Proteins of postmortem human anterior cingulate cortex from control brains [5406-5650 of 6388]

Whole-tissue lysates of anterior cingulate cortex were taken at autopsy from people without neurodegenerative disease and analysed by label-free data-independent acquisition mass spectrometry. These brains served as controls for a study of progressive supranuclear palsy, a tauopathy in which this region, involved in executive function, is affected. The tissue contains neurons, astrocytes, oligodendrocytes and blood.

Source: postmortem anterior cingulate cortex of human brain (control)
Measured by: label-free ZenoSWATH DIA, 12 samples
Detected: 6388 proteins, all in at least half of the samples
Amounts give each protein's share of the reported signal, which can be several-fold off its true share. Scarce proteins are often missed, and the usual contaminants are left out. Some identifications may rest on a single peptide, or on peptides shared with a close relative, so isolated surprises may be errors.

rank	symbol	protein name	amount (ppm)	seen in
5406	LRFN1	Leucine-rich repeat and fibronectin type III domain-containing protein 1	6.9	12/12
5407	LZTS1	Leucine zipper putative tumor suppressor 1	6.9	11/12
5408	HPF1	Histone PARylation factor 1	6.9	12/12
5409	STK4	Serine/threonine-protein kinase 4	6.9	12/12
5410	ATRNL1	Attractin-like protein 1	6.9	11/12
5411	ELAPOR2	Endosome/lysosome-associated apoptosis and autophagy regulator family member 2	6.9	12/12
5412	SLC39A12	Zinc transporter ZIP12	6.9	12/12
5413	ZNF326	DBIRD complex subunit ZNF326	6.9	12/12
5414	PFKFB3	6-phosphofructo-2-kinase/fructose-2,6-bisphosphatase 3	6.9	12/12
5415	TACC2	Transforming acidic coiled-coil-containing protein 2	6.9	12/12
5416	MRC1	Macrophage mannose receptor 1	6.9	12/12
5417	KCNN3	Small conductance calcium-activated potassium channel protein 3	6.9	12/12
5418	WDR24	GATOR2 complex protein WDR24	6.9	12/12
5419	MAPK8IP1	C-Jun-amino-terminal kinase-interacting protein 1	6.8	12/12
5420	SPNS1	Protein spinster homolog 1	6.8	12/12
5421	TMBIM6	Bax inhibitor 1	6.8	12/12
5422	CPSF1	Cleavage and polyadenylation specificity factor subunit 1	6.8	12/12
5423	KCNQ3	Potassium voltage-gated channel subfamily KQT member 3	6.8	12/12
5424	RBM10	RNA-binding protein 10	6.8	12/12
5425	GRK5	G protein-coupled receptor kinase 5	6.8	12/12
5426	SGCE	Epsilon-sarcoglycan	6.8	12/12
5427	RIT2	GTP-binding protein Rit2	6.8	12/12
5428	VSIG4	V-set and immunoglobulin domain-containing protein 4	6.8	11/12
5429	PRSS23	Serine protease 23	6.8	7/12
5430	IGKV2D-24/IGKV2-24	Probable non-functional immunoglobulin kappa variable 2D-24	6.8	9/12
5431	STK11IP	Serine/threonine-protein kinase 11-interacting protein	6.7	12/12
5432	MTFMT	Methionyl-tRNA formyltransferase, mitochondrial	6.7	12/12
5433	RASSF2	Ras association domain-containing protein 2	6.7	12/12
5434	UEVLD	Ubiquitin-conjugating enzyme E2 variant 3	6.7	12/12
5435	PPP1R3G	Protein phosphatase 1 regulatory subunit 3G	6.7	12/12
5436	LRCH2	Leucine-rich repeat and calponin homology domain-containing protein 2	6.7	10/12
5437	MUL1	Mitochondrial ubiquitin ligase activator of NFKB 1	6.7	12/12
5438	AGTRAP	Type-1 angiotensin II receptor-associated protein	6.7	6/12
5439	RAC2	Ras-related C3 botulinum toxin substrate 2	6.7	11/12
5440	EPB41L5	Band 4.1-like protein 5	6.7	12/12
5441	ATG12	Ubiquitin-like protein ATG12	6.7	12/12
5442	SNRPC	U1 small nuclear ribonucleoprotein C	6.7	7/12
5443	EEIG1	Early estrogen-induced gene 1 protein	6.7	10/12
5444	C17orf75	Protein Njmu-R1	6.7	11/12
5445	MSH6	DNA mismatch repair protein Msh6	6.7	11/12
5446	MRPS30	Large ribosomal subunit protein mL65	6.7	12/12
5447	IRAK1	Interleukin-1 receptor-associated kinase 1	6.7	12/12
5448	RNF7	RING-box protein 2	6.7	10/12
5449	PALD1	Paladin	6.7	12/12
5450	SGPL1	Sphingosine-1-phosphate lyase 1	6.7	12/12
5451	HERC2	E3 ubiquitin-protein ligase HERC2	6.7	12/12
5452	ACAD11	Acyl-CoA dehydrogenase family member 11	6.6	12/12
5453	GTPBP10	GTP-binding protein 10	6.6	12/12
5454	PLXNA3	Plexin-A3	6.6	12/12
5455	TTBK2	Tau-tubulin kinase 2	6.6	10/12
5456	TBC1D22B	TBC1 domain family member 22B	6.6	12/12
5457	PLEKHB2	Pleckstrin homology domain-containing family B member 2	6.6	7/12
5458	LRRC8D	Volume-regulated anion channel subunit LRRC8D	6.6	12/12
5459	SLITRK4	SLIT and NTRK-like protein 4	6.6	12/12
5460	GOSR2	Golgi SNAP receptor complex member 2	6.6	12/12
5461	ZNRD2	Protein ZNRD2	6.6	12/12
5462	PNMA8A	Paraneoplastic antigen-like protein 8A	6.6	10/12
5463	APBB1IP	Amyloid beta A4 precursor protein-binding family B member 1-interacting protein	6.6	12/12
5464	GRWD1	Glutamate-rich WD repeat-containing protein 1	6.6	11/12
5465	AFM	Afamin	6.6	9/12
5466	COBLL1	Cordon-bleu protein-like 1	6.6	12/12
5467	ZC3H14	Zinc finger CCCH domain-containing protein 14	6.6	12/12
5468	TAPBP	Tapasin	6.6	11/12
5469	PFDN6	Prefoldin subunit 6	6.6	10/12
5470	DGAT1	Diacylglycerol O-acyltransferase 1	6.6	12/12
5471	SLC43A2	Large neutral amino acids transporter small subunit 4	6.6	12/12
5472	FBXL2	F-box/LRR-repeat protein 2	6.6	12/12
5473	KBTBD6	Kelch repeat and BTB domain-containing protein 6	6.6	12/12
5474	IFITM3	Interferon-induced transmembrane protein 3	6.6	9/12
5475	RPP30	Ribonuclease P protein subunit p30	6.6	12/12
5476	DENND3	DENN domain-containing protein 3	6.6	6/12
5477	PEX3	Peroxisomal biogenesis factor 3	6.5	12/12
5478	LONRF3	LON peptidase N-terminal domain and RING finger protein 3	6.5	12/12
5479	MYBBP1A	Myb-binding protein 1A	6.5	12/12
5480	COL5A3	Collagen alpha-3(V) chain	6.5	10/12
5481	KCNIP2	A-type potassium channel modulatory protein KCNIP2	6.5	11/12
5482	MAP2K5	Dual specificity mitogen-activated protein kinase kinase 5	6.5	12/12
5483	SNX19	Sorting nexin-19	6.5	12/12
5484	RPL26/RPL26L1	Large ribosomal subunit protein uL24	6.5	11/12
5485	PAK4	Serine/threonine-protein kinase PAK 4	6.5	12/12
5486	JPH4	Junctophilin-4	6.5	10/12
5487	ELOVL5	Very long chain fatty acid elongase 5	6.5	11/12
5488	AEBP1	Adipocyte enhancer-binding protein 1	6.5	11/12
5489	ARPIN	Arpin	6.5	10/12
5490	THBS1	Thrombospondin-1	6.5	11/12
5491	CDK4	Cyclin-dependent kinase 4	6.5	12/12
5492	IGHV3-35	Probable non-functional immunoglobulin heavy variable 3-35	6.5	6/12
5493	PRPF3	U4/U6 small nuclear ribonucleoprotein Prp3	6.4	12/12
5494	KLHDC9	Kelch domain-containing protein 9	6.4	11/12
5495	MPPED2	Metallophosphoesterase MPPED2	6.4	12/12
5496	IFT122	Intraflagellar transport protein 122 homolog	6.4	12/12
5497	PUS1	Pseudouridylate synthase 1 homolog	6.4	12/12
5498	SELENOH	Selenoprotein H	6.4	12/12
5499	PTAR1	Protein prenyltransferase alpha subunit repeat-containing protein 1	6.4	12/12
5500	PPP1R13B	Apoptosis-stimulating of p53 protein 1	6.4	10/12
5501	ABI3BP	Target of Nesh-SH3	6.4	8/12
5502	GPC6	Glypican-6	6.4	12/12
5503	PLTP	Phospholipid transfer protein	6.4	12/12
5504	PPIL4	Peptidyl-prolyl cis-trans isomerase-like 4	6.4	12/12
5505	TIMP1	Metalloproteinase inhibitor 1	6.4	7/12
5506	TMEM63A	Mechanosensitive cation channel TMEM63A	6.4	11/12
5507	LIMA1	LIM domain and actin-binding protein 1	6.4	12/12
5508	AKAP9	A-kinase anchor protein 9	6.4	12/12
5509	NAA80	N-alpha-acetyltransferase 80	6.4	12/12
5510	BICD1	Protein bicaudal D homolog 1	6.4	12/12
5511	TPM2	Tropomyosin beta chain	6.4	11/12
5512	FCHSD2	F-BAR and double SH3 domains protein 2	6.4	10/12
5513	VARS2	Valine--tRNA ligase, mitochondrial	6.4	12/12
5514	CRABP2	Cellular retinoic acid-binding protein 2	6.4	10/12
5515	COX11	Cytochrome c oxidase assembly protein COX11, mitochondrial	6.4	12/12
5516	SNX13	Sorting nexin-13	6.4	12/12
5517	POLRMT	DNA-directed RNA polymerase, mitochondrial	6.3	12/12
5518	SEMA4F	Semaphorin-4F	6.3	12/12
5519	KIF1B	Kinesin-like protein KIF1B	6.3	12/12
5520	SORCS1	VPS10 domain-containing receptor SorCS1	6.3	11/12
5521	BLTP3A	Bridge-like lipid transfer protein family member 3A	6.3	12/12
5522	SAMD4B	Protein Smaug homolog 2	6.3	12/12
5523	GGACT	Gamma-glutamylaminecyclotransferase	6.3	9/12
5524	SPTLC2	Serine palmitoyltransferase 2	6.3	12/12
5525	CNN2	Calponin-2	6.3	12/12
5526	DNAJC16	DnaJ homolog subfamily C member 16	6.3	12/12
5527	DMAC1	Distal membrane-arm assembly complex protein 1	6.3	11/12
5528	SCPEP1	Retinoid-inducible serine carboxypeptidase	6.3	12/12
5529	SYT6	Synaptotagmin-6	6.3	12/12
5530	PNKD	Probable thioesterase PNKD	6.3	12/12
5531	FHL2	Four and a half LIM domains protein 2	6.3	12/12
5532	SNX14	Sorting nexin-14	6.3	12/12
5533	HCK	Tyrosine-protein kinase HCK	6.3	10/12
5534	CEMIP2	Cell surface hyaluronidase CEMIP2	6.3	12/12
5535	SLC5A3	Sodium/myo-inositol cotransporter	6.2	12/12
5536	HDGFL2	Hepatoma-derived growth factor-related protein 2	6.2	12/12
5537	GSG1L	Germ cell-specific gene 1-like protein	6.2	11/12
5538	MFSD10	Major facilitator superfamily domain-containing protein 10	6.2	12/12
5539	KCND2	A-type voltage-gated potassium channel KCND2	6.2	12/12
5540	ARMC9	LisH domain-containing protein ARMC9	6.2	12/12
5541	DIS3	Exosome complex exonuclease RRP44	6.2	12/12
5542	MFAP4	Microfibril-associated glycoprotein 4	6.2	6/12
5543	VWA7	von Willebrand factor A domain-containing protein 7	6.2	10/12
5544	EHHADH	Peroxisomal bifunctional enzyme	6.2	12/12
5545	KCNAB1	Voltage-gated potassium channel subunit beta-1	6.2	12/12
5546	FCHO2	F-BAR domain only protein 2	6.2	12/12
5547	AFAP1L2	Actin filament-associated protein 1-like 2	6.2	12/12
5548	MRPL23	Large ribosomal subunit protein uL23m	6.2	12/12
5549	FBXO45	F-box/SPRY domain-containing protein 1	6.1	12/12
5550	MAP7D1	MAP7 domain-containing protein 1	6.1	12/12
5551	RPAP3	RNA polymerase II-associated protein 3	6.1	12/12
5552	ZDHHC20	Palmitoyltransferase ZDHHC20	6.1	7/12
5553	PLA2G15	Lysosomal phospholipase A and acyltransferase	6.1	11/12
5554	WDR59	GATOR2 complex protein WDR59	6.1	12/12
5555	RHOQ	Rho-related GTP-binding protein RhoQ	6.1	11/12
5556	FBXO42	F-box only protein 42	6.1	12/12
5557	TMEM87A	Transmembrane protein 87A	6.1	12/12
5558	ABCC1	Multidrug resistance-associated protein 1	6.1	12/12
5559	CSTF1	Cleavage stimulation factor subunit 1	6.1	12/12
5560	ANKRD27	Ankyrin repeat domain-containing protein 27	6.1	12/12
5561	ANKRD16	Ankyrin repeat domain-containing protein 16	6.1	12/12
5562	PDZD2	PDZ domain-containing protein 2	6.1	12/12
5563	SGSM2	Small G protein signaling modulator 2	6.1	11/12
5564	IGKV1D-33/IGKV1-33	Immunoglobulin kappa variable 1D-33	6.1	8/12
5565	RMDN2	Regulator of microtubule dynamics protein 2	6.1	11/12
5566	VEZT	Vezatin	6.1	11/12
5567	FLRT3	Leucine-rich repeat transmembrane protein FLRT3	6.1	12/12
5568	CKMT2	Creatine kinase S-type, mitochondrial	6	12/12
5569	ACVR1B	Activin receptor type-1B	6	11/12
5570	COLGALT1	Procollagen galactosyltransferase 1	6	12/12
5571	KLHL11	Kelch-like protein 11	6	12/12
5572	GAB1	GRB2-associated-binding protein 1	6	12/12
5573	YIPF5	Protein YIPF5	6	12/12
5574	ACOX2	Peroxisomal acyl-coenzyme A oxidase 2	6	12/12
5575	NYAP1	Neuronal tyrosine-phosphorylated phosphoinositide-3-kinase adapter 1	6	12/12
5576	GALNT16	Polypeptide N-acetylgalactosaminyltransferase 16	6	11/12
5577	ABHD13	Protein ABHD13	6	12/12
5578	XKR6	XK-related protein 6	6	12/12
5579	PCBP4	Poly(rC)-binding protein 4	6	10/12
5580	DOP1A	Protein DOP1A	6	12/12
5581	FAM210A	Protein FAM210A	6	9/12
5582	THNSL2	Threonine synthase-like 2	6	10/12
5583	CMTR1	Cap-specific mRNA (nucleoside-2'-O-)-methyltransferase 1	6	12/12
5584	ABI3	ABI gene family member 3	6	9/12
5585	NACC1	Nucleus accumbens-associated protein 1	6	12/12
5586	CLDN5	Claudin-5	6	10/12
5587	PPP1R3D	Protein phosphatase 1 regulatory subunit 3D	6	12/12
5588	ARHGEF10L	Rho guanine nucleotide exchange factor 10-like protein	6	12/12
5589	ACVR1	Activin receptor type-1	6	12/12
5590	XK	Endoplasmic reticulum membrane adapter protein XK	5.9	11/12
5591	NPNT	Nephronectin	5.9	9/12
5592	PTX3	Pentraxin-related protein PTX3	5.9	7/12
5593	ADRA1B	Alpha-1B adrenergic receptor	5.9	11/12
5594	NUDT6	Nucleoside diphosphate-linked moiety X motif 6	5.9	11/12
5595	ENTPD6	Ectonucleoside triphosphate diphosphohydrolase 6	5.9	9/12
5596	SMG6	Telomerase-binding protein EST1A	5.9	10/12
5597	HTATSF1	17S U2 SnRNP complex component HTATSF1	5.9	12/12
5598	ANGPTL4	Angiopoietin-related protein 4	5.9	12/12
5599	THOC2	THO complex subunit 2	5.9	12/12
5600	DENND5B	DENN domain-containing protein 5B	5.9	12/12
5601	TMEM145	Transmembrane protein 145	5.9	11/12
5602	TMEM132E	Transmembrane protein 132E	5.8	12/12
5603	MON1A	Vacuolar fusion protein MON1 homolog A	5.8	12/12
5604	ALDH1A2	Retinal dehydrogenase 2	5.8	11/12
5605	LUC7L3	Luc7-like protein 3	5.8	12/12
5606	NUDT8	Mitochondrial coenzyme A diphosphatase NUDT8	5.8	12/12
5607	CCNYL1	Cyclin-Y-like protein 1	5.8	11/12
5608	WFIKKN2	WAP, Kazal, immunoglobulin, Kunitz and NTR domain-containing protein 2	5.8	11/12
5609	MLIP	Muscular LMNA-interacting protein	5.8	12/12
5610	CD40	Tumor necrosis factor receptor superfamily member 5	5.8	11/12
5611	TOP3B	DNA topoisomerase 3-beta-1	5.8	11/12
5612	UBASH3A	Ubiquitin-associated and SH3 domain-containing protein A	5.8	9/12
5613	GNB3	Guanine nucleotide-binding protein G(I)/G(S)/G(T) subunit beta-3	5.8	12/12
5614	IRF9	Interferon regulatory factor 9	5.8	10/12
5615	FAM50A	Protein FAM50A	5.8	10/12
5616	CLDN12	Claudin-12	5.8	8/12
5617	SLITRK2	SLIT and NTRK-like protein 2	5.8	12/12
5618	PALM3	Paralemmin-3	5.8	12/12
5619	CTSS	Cathepsin S	5.8	9/12
5620	GYG2	Glycogenin-2	5.8	10/12
5621	IGKV1-5	Immunoglobulin kappa variable 1-5	5.8	6/12
5622	RAD54L2	Helicase ARIP4	5.8	11/12
5623	TMPPE	Transmembrane protein with metallophosphoesterase domain	5.8	12/12
5624	PEX16	Peroxisomal membrane protein PEX16	5.8	10/12
5625	CNNM4	Metal transporter CNNM4	5.8	10/12
5626	GDPD5	Glycerophosphodiester phosphodiesterase domain-containing protein 5	5.8	12/12
5627	NR2C2AP	Nuclear receptor 2C2-associated protein	5.8	12/12
5628	EP300	Histone acetyltransferase p300	5.8	12/12
5629	CA7	Carbonic anhydrase 7	5.8	11/12
5630	RNASE1	Ribonuclease pancreatic	5.7	11/12
5631	ADSS1	Adenylosuccinate synthetase isozyme 1	5.7	12/12
5632	STAB1	Stabilin-1	5.7	7/12
5633	CHRM3	Muscarinic acetylcholine receptor M3	5.7	12/12
5634	JOSD2	Josephin-2	5.7	12/12
5635	KIF16B	Kinesin-like protein KIF16B	5.7	8/12
5636	RBM5	RNA-binding protein 5	5.7	11/12
5637	GTPBP3	5-taurinomethyluridine-[tRNA] synthase subunit GTPB3, mitochondrial	5.7	12/12
5638	PLOD3	Multifunctional procollagen lysine hydroxylase and glycosyltransferase LH3	5.7	10/12
5639	PPP1R16A	Protein phosphatase 1 regulatory subunit 16A	5.7	12/12
5640	NETO1	Neuropilin and tolloid-like protein 1	5.7	12/12
5641	FHL3	Four and a half LIM domains protein 3	5.7	11/12
5642	LGI2	Leucine-rich repeat LGI family member 2	5.7	11/12
5643	OTULINL	Inactive ubiquitin thioesterase OTULINL	5.7	8/12
5644	TSPYL1	Testis-specific Y-encoded-like protein 1	5.7	9/12
5645	WASHC3	WASH complex subunit 3	5.7	11/12
5646	MSH2	DNA mismatch repair protein Msh2	5.7	12/12
5647	MTPAP	Poly(A) RNA polymerase, mitochondrial	5.6	12/12
5648	H1-5	Histone H1.5	5.6	11/12
5649	CDH8	Cadherin-8	5.6	12/12
5650	ARHGEF37	Rho guanine nucleotide exchange factor 37	5.6	12/12